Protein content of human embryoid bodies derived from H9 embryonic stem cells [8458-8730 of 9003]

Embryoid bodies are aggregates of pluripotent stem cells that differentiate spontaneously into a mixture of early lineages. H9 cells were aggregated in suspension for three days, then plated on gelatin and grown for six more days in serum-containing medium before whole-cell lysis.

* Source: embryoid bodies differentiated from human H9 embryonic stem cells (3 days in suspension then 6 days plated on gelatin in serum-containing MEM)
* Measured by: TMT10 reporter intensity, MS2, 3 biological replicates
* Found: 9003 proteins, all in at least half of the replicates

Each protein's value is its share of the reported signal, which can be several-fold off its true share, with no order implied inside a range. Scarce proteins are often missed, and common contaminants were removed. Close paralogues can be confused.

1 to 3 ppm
gene_name	name
A0A1W2PRW1	
ABCA1	Phospholipid-transporting ATPase ABCA1
ABHD5	1-acylglycerol-3-phosphate O-acyltransferase ABHD5
ABI3BP	Target of Nesh-SH3
ACOX2	Peroxisomal acyl-coenzyme A oxidase 2
ACP6	Lysophosphatidic acid phosphatase type 6
ADA2	Adenosine deaminase 2
ADAM23	Disintegrin and metalloproteinase domain-containing protein 23
ADAMTS2	A disintegrin and metalloproteinase with thrombospondin motifs 2
AGGF1	Angiogenic factor with G patch and FHA domains 1
AGMAT	Guanidino acid hydrolase, mitochondrial
AKTIP	AKT-interacting protein
ALG14	UDP-N-acetylglucosamine transferase subunit ALG14
AMD1	S-adenosylmethionine decarboxylase proenzyme
ANKRD54	Ankyrin repeat domain-containing protein 54
AP1AR	AP-1 complex-associated regulatory protein
AP5S1	AP-5 complex subunit sigma-1
APOBEC3B	DNA dC->dU-editing enzyme APOBEC-3B
APPBP2	Amyloid protein-binding protein 2
ARHGAP11A	Rho GTPase-activating protein 11A
ARHGEF4	Rho guanine nucleotide exchange factor 4
ARMC5	Armadillo repeat-containing protein 5
ARMCX5	Armadillo repeat-containing X-linked protein 5
ATF6B	Cyclic AMP-dependent transcription factor ATF-6 beta
ATP2A3	Sarcoplasmic/endoplasmic reticulum calcium ATPase 3
ATP8B2	Phospholipid-transporting ATPase ID
ATP9B	Probable phospholipid-transporting ATPase IIB
ATXN7	Ataxin-7
AXIN1	Axin-1
B3GNT2	N-acetyllactosaminide beta-1,3-N-acetylglucosaminyltransferase 2
BCAS4	Breast carcinoma-amplified sequence 4
BMAL1	Basic helix-loop-helix ARNT-like protein 1
BMPR2	Bone morphogenetic protein receptor type-2
BST1	ADP-ribosyl cyclase/cyclic ADP-ribose hydrolase 2
C9orf40	Uncharacterized protein C9orf40
CA12	Carbonic anhydrase 12
CADM3	Cell adhesion molecule 3
CASP8	Caspase-8
CBY1	Protein chibby homolog 1
CCDC125	Coiled-coil domain-containing protein 125
CCDC61	Centrosomal protein CCDC61
CCDC85B	Coiled-coil domain-containing protein 85B
CDC14A	Dual specificity protein phosphatase CDC14A
CDC42EP5	Cdc42 effector protein 5
CDCA7	Cell division cycle-associated protein 7
CDIN1	CDAN1-interacting nuclease 1
CDKL5	Cyclin-dependent kinase-like 5
CERK	Ceramide kinase
CES2	Cocaine esterase
CGRRF1	Cell growth regulator with RING finger domain protein 1
CHRNA5	Neuronal acetylcholine receptor subunit alpha-5
CHST7	Carbohydrate sulfotransferase 7
CNTROB	Centrobin
CRAMP1	Protein cramped-like
CSNK1G2	Casein kinase I isoform gamma-2
CTF1	Cardiotrophin-1
CTSH	Pro-cathepsin H
CUL9	Cullin-9
CYTH1	Cytohesin-1
DENND4B	DENN domain-containing protein 4B
DFFB	DNA fragmentation factor subunit beta
DGKQ	Diacylglycerol kinase theta
DIPK1A	Divergent protein kinase domain 1A
DKK3	Dickkopf-related protein 3
DNAJC24	DnaJ homolog subfamily C member 24
DTX2	Probable E3 ubiquitin-protein ligase DTX2
DTX3	Probable E3 ubiquitin-protein ligase DTX3
DUSP1	Dual specificity protein phosphatase 1
DUSP7	Dual specificity protein phosphatase 7
DYNLT2B	Dynein light chain Tctex-type protein 2B
E4F1	Transcription factor E4F1
ECHDC3	Enoyl-CoA hydratase domain-containing protein 3, mitochondrial
EIF2AK1	Eukaryotic translation initiation factor 2-alpha kinase 1
FAHD2B	Oxaloacetate tautomerase FAHD2B, mitochondrial
FAM118A	Protein FAM118A
FAM184B	Protein FAM184B
FAM32A	Protein FAM32A
FBLN5	Fibulin-5
FBRSL1	Fibrosin-1-like protein
FBXL3	F-box/LRR-repeat protein 3
FBXW2	F-box/WD repeat-containing protein 2
FDX2	Ferredoxin-2, mitochondrial
FOXO4	Forkhead box protein O4
FZR1	Fizzy-related protein homolog
GCAT	2-amino-3-ketobutyrate coenzyme A ligase, mitochondrial
GLB1L	Beta-galactosidase-1-like protein
GLMP	Glycosylated lysosomal membrane protein
GNG3	Guanine nucleotide-binding protein G(I)/G(S)/G(O) subunit gamma-3
GPRC5A	Retinoic acid-induced protein 3
GSTM4	Glutathione S-transferase Mu 4
H7C0C1	ATP synthase peripheral stalk subunit OSCP, mitochondrial
HELB	DNA helicase B
HIPK1/HIPK2	Homeodomain-interacting protein kinase 1
HS6ST1	Heparan-sulfate 6-O-sulfotransferase 1
HSD11B2	11-beta-hydroxysteroid dehydrogenase type 2
HSPA12B	Heat shock 70 kDa protein 12B
IFI30	Gamma-interferon-inducible lysosomal thiol reductase
IFITM2	Interferon-induced transmembrane protein 2
IGFBP6	Insulin-like growth factor-binding protein 6
IGSF9	Protein turtle homolog A
JMJD4	2-oxoglutarate and iron-dependent oxygenase JMJD4
JPH4	Junctophilin-4
JTB	Protein JTB
KALRN	Kalirin
KATNBL1	KATNB1-like protein 1
KATNIP	Katanin-interacting protein
KCNK5	Potassium channel subfamily K member 5
KCTD20	BTB/POZ domain-containing protein KCTD20
KDM6B	Lysine-specific demethylase 6B
KIAA0513	Uncharacterized protein KIAA0513
KIAA1586	E3 SUMO-protein ligase KIAA1586
KLHDC7A	Kelch domain-containing protein 7A
KLHL21	Kelch-like protein 21
KMT2E	Inactive histone-lysine N-methyltransferase 2E
KMT5B	Histone-lysine N-methyltransferase KMT5B
KNDC1	Kinase non-catalytic C-lobe domain-containing protein 1
LBH	Protein LBH
LEPROTL1	Leptin receptor overlapping transcript-like 1
LIPE	Hormone-sensitive lipase
LPGAT1	Acyl-CoA:lysophosphatidylglycerol acyltransferase 1
MAML2	Mastermind-like protein 2
MAN2A2	Alpha-mannosidase 2x
MANEAL	Glycoprotein endo-alpha-1,2-mannosidase-like protein
MAP7D2	MAP7 domain-containing protein 2
MARK4	MAP/microtubule affinity-regulating kinase 4
MARVELD2	MARVEL domain-containing protein 2
MATN3	Matrilin-3
MCOLN1	Mucolipin-1
MDP1	Magnesium-dependent phosphatase 1
MED17	Mediator of RNA polymerase II transcription subunit 17
MERTK	Tyrosine-protein kinase Mer
MFSD5	Molybdate-anion transporter
MIEF2	Mitochondrial dynamics protein MID49
MINDY1	Ubiquitin carboxyl-terminal hydrolase MINDY-1
MLPH	Melanophilin
MLXIP	MLX-interacting protein
MON1A	Vacuolar fusion protein MON1 homolog A
MRAS	Ras-related protein M-Ras
MRPS21	Small ribosomal subunit protein bS21m
MSANTD3	Myb/SANT-like DNA-binding domain-containing protein 3
MTRF1L	Peptide chain release factor 1-like, mitochondrial
N4BP2L2	NEDD4-binding protein 2-like 2
NEGR1	Neuronal growth regulator 1
NGEF	Ephexin-1
NPHP4	Nephrocystin-4
NRK	Nik-related protein kinase
NRSN2	Neurensin-2
NUAK2	NUAK family SNF1-like kinase 2
NXPE3	NXPE family member 3
OAS3	2'-5'-oligoadenylate synthase 3
OSMR	Oncostatin-M-specific receptor subunit beta
PABIR2	PABIR family member 2
PAQR7	Membrane progestin receptor alpha
PCDH11X/PCDH11Y	Protocadherin-11 X-linked
PCDHGB4	Protocadherin gamma-B4
PCDHGB5	Protocadherin gamma-B5
PCGF1	Polycomb group RING finger protein 1
PCP4L1	Purkinje cell protein 4-like protein 1
PDE7A	High affinity 3',5'-cyclic-AMP phosphodiesterase 7A
PDP2	[Pyruvate dehydrogenase [acetyl-transferring]]-phosphatase 2, mitochondrial
PHF13	PHD finger protein 13
PLA2G12A	Group XIIA secretory phospholipase A2
PLA2G4A	Cytosolic phospholipase A2
PLAAT3	Phospholipase A and acyltransferase 3
PLCE1	1-phosphatidylinositol 4,5-bisphosphate phosphodiesterase epsilon-1
PLEKHA4	Pleckstrin homology domain-containing family A member 4
PLEKHG4	Puratrophin-1
PLEKHJ1	Pleckstrin homology domain-containing family J member 1
PPIP5K1	Inositol hexakisphosphate and diphosphoinositol-pentakisphosphate kinase 1
PPP3CC	Serine/threonine-protein phosphatase 2B catalytic subunit gamma isoform
PRDM5	PR domain zinc finger protein 5
PRKCE	Protein kinase C epsilon type
PROS1	Vitamin K-dependent protein S
PRR14	Proline-rich protein 14
PTPN21	Tyrosine-protein phosphatase non-receptor type 21
PUSL1	tRNA pseudouridine synthase-like 1
RAB20	Ras-related protein Rab-20
RANBP17	Ran-binding protein 17
RASSF1	Ras association domain-containing protein 1
RBBP8	DNA endonuclease RBBP8
RFX2	DNA-binding protein RFX2
RNF149	E3 ubiquitin-protein ligase RNF149
RNF167	E3 ubiquitin-protein ligase RNF167
RNF8	E3 ubiquitin-protein ligase RNF8
RNFT2	E3 ubiquitin-protein ligase RNFT2
RPP25	Ribonuclease P protein subunit p25
RPS6KA6	Ribosomal protein S6 kinase alpha-6
RWDD2A	RWD domain-containing protein 2A
SCARA3	Scavenger receptor class A member 3
SETD5	Histone-lysine N-methyltransferase SETD5
SFXN5	Sideroflexin-5
SGO1	Shugoshin 1
SGSM3	Small G protein signaling modulator 3
SHB	SH2 domain-containing adapter protein B
SIGIRR	Single Ig IL-1-related receptor
SIRT7	NAD-dependent protein deacetylase sirtuin-7
SIX5	Homeobox protein SIX5
SLC23A2	Solute carrier family 23 member 2
SLC31A1	High affinity copper uptake protein 1
SLC35C1	GDP-fucose transporter 1
SLC39A13	Zinc transporter ZIP13
SLC49A4	Solute carrier family 49 member 4
SLFN13	Schlafen family member 13
SLITRK5/SLITRK6	SLIT and NTRK-like protein 5
SMIM1	Small integral membrane protein 1
SMPDL3A	Cyclic GMP-AMP phosphodiesterase SMPDL3A
SMUG1	Single-strand selective monofunctional uracil DNA glycosylase
SOS2	Son of sevenless homolog 2
SP110	Sp110 nuclear body protein
SPAG1	Sperm-associated antigen 1
SPATA18	Mitochondria-eating protein
SPRY2	Protein sprouty homolog 2
SREBF1	Sterol regulatory element-binding protein 1
STARD3	StAR-related lipid transfer protein 3
STBD1	Starch-binding domain-containing protein 1
STK32C	Serine/threonine-protein kinase 32C
STOML1	Stomatin-like protein 1
STRA6	Receptor for retinol uptake STRA6
STS	Steryl-sulfatase
SUV39H1	Histone-lysine N-methyltransferase SUV39H1
TAB3	TGF-beta-activated kinase 1 and MAP3K7-binding protein 3
TANGO2	Transport and Golgi organization protein 2 homolog
TARBP1	tRNA (guanosine(18)-2'-O)-methyltransferase TARBP1
TATDN2	3'-5' RNA nuclease TATDN2
TECPR1	Tectonin beta-propeller repeat-containing protein 1
TEDC2	Tubulin epsilon and delta complex protein 2
TENT5B	Terminal nucleotidyltransferase 5B
TGDS	dTDP-D-glucose 4,6-dehydratase
TGIF2	Homeobox protein TGIF2
TLCD3A	TLC domain-containing protein 3A
TMEM134	Transmembrane protein 134
TMEM135	Transmembrane protein 135
TMEM160	Transmembrane protein 160
TMEM161B	Transmembrane protein 161B
TMUB2	Transmembrane and ubiquitin-like domain-containing protein 2
TNFRSF10D	Tumor necrosis factor receptor superfamily member 10D
TNFRSF19	Tumor necrosis factor receptor superfamily member 19
TNFRSF1A	Tumor necrosis factor receptor superfamily member 1A
TNIP2	TNFAIP3-interacting protein 2
TRNP1	TMF-regulated nuclear protein 1
TSKU	Tsukushi
TUSC1	Tumor suppressor candidate gene 1 protein
TYK2	Non-receptor tyrosine-protein kinase TYK2
UBXN2A	UBX domain-containing protein 2A
UGCG	Ceramide glucosyltransferase
URM1	Ubiquitin-related modifier 1
USP27X	Ubiquitin carboxyl-terminal hydrolase 27
UST	Uronyl 2-sulfotransferase
VEGFC	Vascular endothelial growth factor C
WFDC2	WAP four-disulfide core domain protein 2
WTIP	Wilms tumor protein 1-interacting protein
WWC3	Protein WWC3
ZBTB48	Zinc finger and BTB domain-containing protein 48
ZC3H12A	Endoribonuclease ZC3H12A
ZDHHC18	Palmitoyltransferase ZDHHC18
ZDHHC2	Palmitoyltransferase ZDHHC2
ZHX1-C8orf76/C8orf76	Zinc fingers and homeoboxes protein 1, isoform 2
ZMAT4	Zinc finger matrin-type protein 4
ZNF264	Zinc finger protein 264
ZNF280A/ZNF280B	Zinc finger protein 280A
ZNF3	Zinc finger protein 3
ZNF320	Zinc finger protein 320
ZNF335	Zinc finger protein 335
ZNF408	Zinc finger protein 408
ZNF417	Zinc finger protein 417
ZNF620	Zinc finger protein 620
ZNF649	Zinc finger protein 649
ZNF670	Zinc finger protein 670
ZNF701	Zinc finger protein 701
ZNF703	Zinc finger protein 703
ZNF845	Zinc finger protein 845
ZNRF1	E3 ubiquitin-protein ligase ZNRF1
ZSWIM7	Zinc finger SWIM domain-containing protein 7